== GSTM4 – Glutathione S-transferase Mu 4, Homo sapiens [Q03013] ==

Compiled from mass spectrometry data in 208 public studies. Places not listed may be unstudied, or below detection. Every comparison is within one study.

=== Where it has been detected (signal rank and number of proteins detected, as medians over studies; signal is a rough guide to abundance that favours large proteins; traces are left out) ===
  Hs 578T cells: #170 of 5500 (1 study)
  adrenal gland: #140 of 3600 (1 study)
  retina: #150 of 2100 (1 study)
  adrenal medulla: #210 of 2400 (1 study)
  intestinal epithelial cell monolayers: #570 of 5500 (1 study)
  medulla oblongata: #470 of 2900 (1 study)
  jejunal mucosa: #890 of 6400 (1 study)
  prostate tumor orthograft (Homo sapiens with Mus musculus): #600 of 3000 (1 study)
  jejunal enteroids: #910 of 6700 (1 study)
  mammary xenograft tumor (Homo sapiens with Mus musculus): #1000 of 8100 (1 study)
  olfactory bulb: #660 of 2700 (1 study)
  A673 cells: #1000 of 5900 (2 studies, 920 to 1100)
  ovary: #820 of 3600 (2 studies, 360 to 1300)
  tonsil: #1000 of 5000 (1 study)
  WM239A cells: #1300 of 7200 (1 study)
  temporal lobe: #930 of 3800 (1 study)
  jejunal enterocytes: #1300 of 6200 (1 study)
  appendix: #760 of 2000 (1 study)
  Ewing sarcoma xenograft tumors (Homo sapiens with Mus musculus): #1300 of 5600 (1 study)
  urinary bladder: #1200 of 4600 (1 study)
  anterior lens capsule: #1300 of 5500 (1 study)
  reticulocytes: #620 of 1200 (1 study)
  COR-L24 cells: #1700 of 8500 (1 study)
  KCNR cells: #1800 of 8700 (1 study)
  patient-derived tumoroids: #1600 of 6600 (1 study)
  femoral artery: #1200 of 3600 (1 study)
  enteroids: #1700 of 6300 (1 study)
  visceral adipose tissue: #1100 of 2300 (1 study)
  MAST109 cells: #2200 of 8700 (1 study)
  BT-549 cells: #1900 of 6100 (2 studies, 1600 to 2100)
  subcutaneous adipose tissue: #1100 of 2200 (3 studies, 1100 to 2000)
  AGS cells: #2000 of 6400 (2 studies, 1400 to 2500)
  articular chondrocytes: #2100 of 7200 (1 study)
  H1792 cells: #1400 of 2900 (1 study)
  craniopharyngioma: #1900 of 5300 (1 study)
  platelets: #1300 of 2500 (2 studies, 1000 to 1600)
  glioma stem cells: #1900 of 5300 (2 studies, 1600 to 2300)
  SW1463 cells: #2500 of 8600 (1 study)
  left ventricle: #2200 of 6200 (3 studies, 2000 to 3700)
  ovarian tumor: #2600 of 8900 (1 study)
  white matter: #1800 of 4100 (2 studies, 420 to 3200)
  bone marrow reticulocytes: #1200 of 1700 (1 study)
  lentoid bodies: #2600 of 8700 (1 study)
  skeletal muscle: #1200 of 1900 (5 studies, 420 to 1900)
  Mast97 cells: #2700 of 8700 (1 study)
  iPSC-derived cardiac cells: #2400 of 6800 (1 study)
  iPSC-derived microglia: #2400 of 6700 (2 studies, 1800 to 3000)
  KURAMOCHI cells: #2200 of 5100 (1 study)
  U251 cells: #2200 of 5400 (1 study)
  heart left ventricle: #2600 of 6800 (2 studies, 1700 to 3600)
  dental pulp stem cells: #2100 of 4400 (1 study)
  U-87 MG cells: #2400 of 5400 (2 studies, 1400 to 3400)
  glioblastoma stem cells: #1900 of 3400 (1 study)
  teratoma: #1900 of 3400 (1 study)
  granulosa cells: #2300 of 5200 (2 studies, 2300 to 2400)
  Huh1 cells: #2500 of 5900 (2 studies, 2100 to 2900)
  monocyte-derived macrophages: #2600 of 6300 (2 studies, 2200 to 3000)
  meibomian gland carcinoma cells: #2000 of 3800 (1 study)
  SK-MEL-28 cells: #2800 of 7000 (2 studies, 2000 to 3500)
  neutrophils: #2400 of 5000 (1 study)
  K029A cells: #2700 of 6600 (1 study)
  parietal cortex: #2000 of 3700 (1 study)
  cultured adipocytes: #2600 of 6000 (1 study)
  lung: #2900 of 6600 (2 studies, 870 to 4800)
  liver: #2500 of 4900 (11 studies, middle half 1600 to 2800)
  melanoma cells: #3100 of 7400 (1 study)
  U2OS cells: #3100 of 7400 (5 studies, 1900 to 4900)
  left ventricle myocardium: #2000 of 2800 (1 study)
  bronchial epithelial cells: #2300 of 3700 (1 study)
  MCF-7 cells: #3200 of 6900 (6 studies, 1400 to 4900)
  LGG275 astrocytoma cells: #2800 of 5300 (1 study)
  MDA-MB-231 cells: #3100 of 6600 (7 studies, 630 to 4300)
  gastric cancer cell lines: #3400 of 7500 (1 study)
  hepatocytes: #2600 of 4300 (2 studies)
  coronary artery smooth muscle cells: #2600 of 3800 (1 study)
  stem cell-derived cardiomyocyte aggregates: #2700 of 4000 (1 study)
  naive pluripotent stem cells: #2800 of 4300 (1 study)
  MRC-5 cells: #3300 of 5900 (1 study)
  HCT-15 cells: #3200 of 5400 (1 study)
  MRC-5 cells (Homo sapiens with Simian adenovirus Y25 with Severe acute respiratory syndrome coronavirus 2): #3300 of 5900 (1 study)
  DLD-1 cells: #4200 of 9300 (2 studies, 1800 to 6600)
  bile duct: #3000 of 4600 (1 study)
  1321N1 cells: #4600 of 11000 (1 study)
  LX-2 cells: #3800 of 7300 (2 studies, 3800 to 3900)
  synovial fibroblasts: #3500 of 6000 (1 study)
  peripheral blood mononuclear cells: #3700 of 6600 (1 study)
  HPNE cells: #3200 of 4900 (1 study)
  H4 cells: #3300 of 5100 (1 study)
  HFFF-TERT fibroblasts: #3500 of 5700 (1 study)
  Jurkat cells: #3700 of 6200 (4 studies, 1200 to 4600)
  HFFF-TERT fibroblasts (Homo sapiens with Human betaherpesvirus 5): #3900 of 7000 (2 studies, 3200 to 4700)
  PANC-1 cells: #4300 of 8400 (1 study)
  dermal fibroblasts: #3600 of 5900 (1 study)
  myocardium: #3700 of 6000 (1 study)
  colorectal tumor: #4300 of 8000 (2 studies, 4000 to 4600)
  Huh7 cells: #4400 of 8200 (5 studies, 2100 to 5500)
  embryonic stem cells: #4100 of 7200 (1 study)
  pancreatic tumor: #4300 of 7600 (1 study)
  THP-1 cells: #3500 of 5100 (1 study)
  DAOY cells: #3800 of 5900 (2 studies, 3100 to 4500)
  iPSC-derived macrophages: #3600 of 5300 (1 study)
  sperm: #3700 of 5600 (2 studies, 1500 to 5900)
  A-498 cells: #4200 of 7400 (1 study)
  aortic smooth muscle cells: #3600 of 5300 (1 study)
  HFFF-TERT fibroblasts (Homo sapiens with Vaccinia virus): #3800 of 5800 (1 study)
  mesangial cells: #4100 of 6800 (1 study)
  IGROV1 cells: #3600 of 5200 (1 study)
  PC-3 cells: #4800 of 9000 (1 study)
  KG-1a cells: #3900 of 6000 (1 study)
  esophagus: #4000 of 6000 (1 study)
  MFM223 and MDA-MB-231 cells: #4300 of 6900 (1 study)
  SW480 cells: #4800 of 8500 (1 study)
  microglia: #4400 of 7200 (1 study)
  fibroblasts (Homo sapiens with human cytomegalovirus): #4200 of 6600 (1 study)
  skin fibroblasts: #4300 of 6800 (2 studies, 2500 to 6200)
  glioblastoma cells: #4900 of 8700 (2 studies, 3900 to 5900)
  HepG2 cells: #4400 of 6800 (2 studies, 3700 to 5100)
  HEK293 cells: #5600 of 11000 (1 study)
  A431 cells: #4800 of 7900 (1 study)
  cancer cell lines: #4400 of 6600 (1 study)
  HFFF-TERT fibroblasts (Homo sapiens with human cytomegalovirus): #4600 of 7300 (1 study)
  SK-MEL-2 cells: #4400 of 6600 (1 study)
  head and neck squamous cell carcinoma tumor: #5400 of 9200 (1 study)
  GAMG cells: #4700 of 7000 (2 studies, 4400 to 5000)
  LPS141 cells: #4600 of 6600 (1 study)
  NCI-H2030 cells: #5100 of 7900 (1 study)
  TEX cells: #4700 of 6800 (1 study)
  fibroblasts: #4700 of 6800 (1 study)
  RKO cells: #4800 of 7000 (1 study)
  Huh7 cells (Homo sapiens with Severe acute respiratory syndrome coronavirus 2): #5000 of 7600 (1 study)
  K562 cells: #4800 of 7000 (3 studies, 3800 to 5200)
  IMR-90 cells: #5000 of 7500 (1 study)
  MEL202 R625G-DEG cells: #5200 of 7900 (1 study)
  induced pluripotent stem cells: #5500 of 8800 (2 studies, 4400 to 6600)
  prefrontal cortex: #5500 of 8500 (1 study)
  A549 cells: #5600 of 8300 (2 studies, 5000 to 6200)
  HEK293T cells: #5800 of 8600 (3 studies, 5300 to 5800)
  kidney tubular epithelial cells: #6400 of 9200 (1 study)
  embryoid bodies: #6600 of 9500 (1 study)
  MDA-MB-468 cells: #7000 of 11000 (1 study)
  LS180 cells: #7300 of 11000 (1 study)
  HCT116 cells: #7500 of 11000 (1 study)

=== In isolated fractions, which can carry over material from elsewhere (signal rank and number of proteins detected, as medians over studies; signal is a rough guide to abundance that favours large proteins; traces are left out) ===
  retina, extracellular vesicles: #260 of 1300 (1 study)
  naive pluripotent stem cells, chromatin: #1600 of 5600 (1 study)

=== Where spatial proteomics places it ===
  cytosol, including cytoskeleton: U251 cells
  cytoplasm: liver
  cytosol: HEK293 cells

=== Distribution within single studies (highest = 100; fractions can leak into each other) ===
  bone cancer cell lines 100, central nervous system cancer cell lines 62, skin cancer cell lines 38, haematopoietic and lymphoid cancer cell lines 30, down to thyroid cancer cells 10
  SK-BR-3 cells 100, LCC2 cells 76, HCC1937 cells 74, HCC1954 cells 58, down to MCF7 cells 40
  CAL-51 cells 100, T47D cells 57, HCC38 cells 46, BT-20 cells 36, down to MCF7 cells 21
  MDA-MB-231 cells 100, HCC1937 cells 93, MDA-MB-468 cells 72, HCC2157 cells 56, down to SUM185PE cells 46
  Kasumi-9 cells 100, P12-ICHIKAWA cells 68, HAL-01 cells 64, ALL-PO cells 58, down to MOLT-16 cells 10
  COR-L24 cells 100, KYSE-270 cells 1, TT cells 1
  RPE1 cells 100, U2OS cells 52, HEK293T cells 35, HCT116 cells 6
  HuH-1 cells 100, PLC/PRF/5 cells 76, HuH-6 cells 41, Huh7 cells 16, down to PH5CH hepatocytes 1
  HuH-1 cells 100, PLC/PRF/5 cells 76, Huh-6 cells 41, Huh7 cells 16, down to PH5CH cells 1
  KURAMOCHI cells 100, IGROV1 cells 35, OVSAHO cells 29, CaOV3 cells 18, down to A2780 cells 7

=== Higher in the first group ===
  SARS-CoV-2 infection (24 h) vs mock [human Calu-3 cells]: 1.8-fold (n=3)
  rosiglitazone vs solvent control [adipocytes differentiated in culture from stromal vascular fraction cells of human subcutaneous adipose tissue]: 3.7-fold (n=7)
  YRDC knockdown vs control knockdown, both in high threonine medium [human GSC456 glioblastoma stem cells]: 1.3-fold (n=4)
  Inflachromene (5 days) vs untreated [proliferative early-passage human IMR90 lung fibroblasts]: 2-fold (n=3)
  serum starvation (0.01% FBS, 1 day) vs complete medium [proliferative early-passage human IMR90 lung fibroblasts]: 1.8-fold (n=3)
  day 2 vs day 0 of neuronal differentiation [H9 human embryonic stem cells differentiating into induced neurons by NGN2 induction]: 2.1-fold (n=2)
  day 4 vs day 0 of neuronal differentiation [H9 human embryonic stem cells differentiating into induced neurons by NGN2 induction]: 2.1-fold (n=2)
  day 6 vs day 0 of neuronal differentiation [H9 human embryonic stem cells differentiating into induced neurons by NGN2 induction]: 1.9-fold (n=2)
  day 8 vs day 0 of neuronal differentiation [H9 human embryonic stem cells differentiating into induced neurons by NGN2 induction]: 1.9-fold (n=2); this study has 2 more such comparisons
  day 60 vs day 5 of maturation, cTnC D65A mutant [human iPSC-derived cardiomyocytes]: 5.6-fold (n=3)
  MALAT1 knockdown vs negative control [human LM3 hepatocellular carcinoma cells]: quantified only in MALAT1 knockdown (n=3)
  palbociclib (7 days) vs DMSO, in serum-containing medium [human MDA-MB-231 breast cancer cells]: 1.7-fold (n=2)
  IGF1 supplementation vs none, day 8 of differentiation [primary human myotubes differentiated in culture from skeletal muscle myoblasts in serum-free medium]: 2.2-fold (n=4)
  DNMT3L knockout vs wild type [chromatin-enriched fraction of human H9 naive pluripotent stem cells]: 1.9-fold (n=3)
  DOT1L inhibitor plus EZH2 inhibitor vs DMSO [human OCI-Ly8 diffuse large B cell lymphoma cells]: quantified only in Combination (n=4)
  RMC-7977 (24 h) vs DMSO [human PANC-1 pancreatic cancer cells]: 2.1-fold (n=3)
  RMC-7977 (168 h) vs DMSO [human PANC-1 pancreatic cancer cells]: 2.5-fold (n=3)
  day 3 vs day 0 of neuronal induction, 2D culture [human ReNcell neural stem cells differentiated into neurons]: 2.3-fold (n=2)
  day 8 vs day 0 of neuronal induction, 2D culture [human ReNcell neural stem cells differentiated into neurons]: 2.5-fold (n=2)
  day 18 vs day 0 of neuronal induction, 2D culture [human ReNcell neural stem cells differentiated into neurons]: 2.6-fold (n=2)
  10 µM TBBPS vs DMSO (8 days) [in vitro differentiated human SGBS adipocytes]: 1.7-fold (n=4)
  10 µM TCBPS vs DMSO (8 days) [in vitro differentiated human SGBS adipocytes]: 1.6-fold (n=4)
  CDDO-Me vs untreated, in uninduced ZNF746 line [human SH-SY5Y neuroblastoma cells with doxycycline-inducible ZNF746]: 1.7-fold (n=3)
  DOT1L inhibitor plus EZH2 inhibitor vs DMSO [human SU-DHL-6 diffuse large B cell lymphoma cells]: 1.9-fold (n=4)

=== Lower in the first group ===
  doxycycline-induced EWSR1-FLI1 knockdown vs untreated [human A673 Ewing sarcoma cells with doxycycline-inducible EWSR1-FLI1 shRNA]: 3.6-fold (n=3)
  osteogenic induction for 14 days vs growth medium (day 0), mock control cells [human ASC/TERT1 adipose-derived mesenchymal stem cells carrying an empty vector]: 1.9-fold (n=3)
  EBV infection (2 days) vs uninfected [primary B cells isolated from human peripheral blood and cultured]: 1.5-fold (n=3)
  alpha variant SARS-CoV-2 (3 days) vs not infected [human Calu-3 lung adenocarcinoma cells]: 1.3-fold (n=3)
  doxycycline-induced EWSR1-FLI1 knockdown vs untreated [human CHLA-10 Ewing sarcoma cells with doxycycline-inducible EWSR1-FLI1 shRNA]: 1.8-fold (n=3)
  Torin plus ATR inhibitor vs Torin alone [cultured human cells (FamC set)]: 1.5-fold (n=4)
  doxycycline-induced EWSR1-FLI1 knockdown vs untreated [human EW-1 Ewing sarcoma cells with doxycycline-inducible EWSR1-FLI1 shRNA]: 1.7-fold (n=3)
  doxycycline-induced EWSR1-FLI1 knockdown vs untreated [human EW-22 Ewing sarcoma cells with doxycycline-inducible EWSR1-FLI1 shRNA]: 2-fold (n=3)
  TGFB1 (10 ng/mL, 48 h) vs untreated [human HCCLM3 hepatocellular carcinoma cells]: 3.4-fold (n=3)
  DMAC1 knockout vs wild type [human HEK293T cells]: quantified only in wild type (n=3)
  diclofenac vs DMSO vehicle [human HepG2 hepatoma cells]: 1.9-fold (n=3)
  MVA infection (18 h) vs mock-infected [human HFFF-TERT telomerase-immortalised foreskin fibroblasts]: 1.4-fold (n=2)
  MVA infection with cytosine arabinoside (18 h) vs mock-infected [human HFFF-TERT telomerase-immortalised foreskin fibroblasts]: 1.4-fold (n=2)
  day 4 of differentiation vs day 0 iPSCs [human Ff-I01 iPSCs differentiated into hepatocyte-like cells in 2D culture]: 2.2-fold (n=2)
  day 7 of differentiation vs day 0 iPSCs [human Ff-I01 iPSCs differentiated into hepatocyte-like cells in 2D culture]: 4.7-fold (n=3)
  day 9 of differentiation vs day 0 iPSCs [human Ff-I01 iPSCs differentiated into hepatocyte-like cells in 2D culture]: 3.3-fold (n=3)
  day 11 of differentiation vs day 0 iPSCs [human Ff-I01 iPSCs differentiated into hepatocyte-like cells in 2D culture]: 3.3-fold (n=3); this study has 2 more such comparisons
  erdafitinib-resistant vs parental [human JMSU1 bladder cancer cells]: 2.1-fold (n=3)
  chronic BRAF-inhibitor resistant vs parental, both DMSO-treated [human K029A melanoma cells]: 1.9-fold (n=3)
  hepatocellular carcinoma tumor vs adjacent non-tumor tissue [liver tissue from patients with hepatocellular carcinoma]: 4.7-fold (n=124)
  hepatocellular carcinoma tumor vs matched adjacent non-tumor tissue [liver tissue of hepatocellular carcinoma patients]: 4.9-fold (n=8)
  FGF4 (24 h) vs control [human MCF-7 breast cancer cells]: 1.5-fold (n=3)
  Melbourne Medium vs conventional DMEM, both in 2D culture [human MCF-7 breast cancer cells]: 6.5-fold (n=4)
  human plasma-like medium vs conventional DMEM, both in 2D culture [human MCF-7 breast cancer cells]: 6.7-fold (n=4)
  palbociclib (7 days) vs DMSO [serum-free culture medium of human MDA-MB-231 breast cancer cells]: 1.6-fold (n=3)
  doxycycline-induced EWSR1-FLI1 knockdown vs untreated [human MHH-ES-1 Ewing sarcoma cells with doxycycline-inducible EWSR1-FLI1 shRNA]: 5.8-fold (n=3)
  compound T (48 h) vs DMSO [human PC3 cells]: 2.1-fold (n=3)
  doxycycline-induced EWSR1-FLI1 knockdown vs untreated [human POE Ewing sarcoma cells with doxycycline-inducible EWSR1-FLI1 shRNA]: 2.2-fold (n=3)
  doxycycline-induced EWSR1-FLI1 knockdown vs untreated [human RD-ES Ewing sarcoma cells with doxycycline-inducible EWSR1-FLI1 shRNA]: 2.7-fold (n=3)
  day 8 vs day 0 of neuronal induction, 3D culture [human ReNcell neural stem cells differentiated into neurons]: 1.5-fold (n=2)
  doxycycline-induced EWSR1-FLI1 knockdown vs untreated [human RH-1 Ewing sarcoma cells with doxycycline-inducible EWSR1-FLI1 shRNA]: 1.6-fold (n=3)
  doxycycline-induced EWSR1-FLI1 knockdown vs untreated [human SK-ES-1 Ewing sarcoma cells with doxycycline-inducible EWSR1-FLI1 shRNA]: 1.9-fold (n=3)
  doxycycline-induced EWSR1-FLI1 knockdown vs untreated [human TC-32 Ewing sarcoma cells with doxycycline-inducible EWSR1-FLI1 shRNA]: 1.9-fold (n=3)
  Semliki Forest virus infection vs mock [human THP-1 cells]: 1.8-fold (n=4)

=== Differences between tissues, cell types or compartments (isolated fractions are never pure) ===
  primary adipocytes vs stromal vascular fraction [Homo sapiens]: 8.7-fold higher (n=7)
  density fraction 4 (endo-lysosomal-enriched EVs) vs fraction 1 (plasma membrane-enriched EVs) [extracellular vesicles isolated by density gradient from postmortem brain tissue of individuals with Alzheimer's disease]: 2.3-fold lower (n=8)
  density fraction 7 (mitochondria-enriched EVs) vs fraction 4 (endo-lysosomal-enriched EVs) [extracellular vesicles isolated by density gradient from postmortem brain tissue of individuals with Alzheimer's disease]: 1.9-fold lower (n=8)
  KURAMOCHI vs OVSAHO cells [Homo sapiens]: 3.4-fold higher (n=6)
  KURAMOCHI vs CAOV3 cells [Homo sapiens]: 5.4-fold higher (n=6)
  whole adipose tissue vs stromal vascular fraction [Homo sapiens]: 5.3-fold higher (n=7)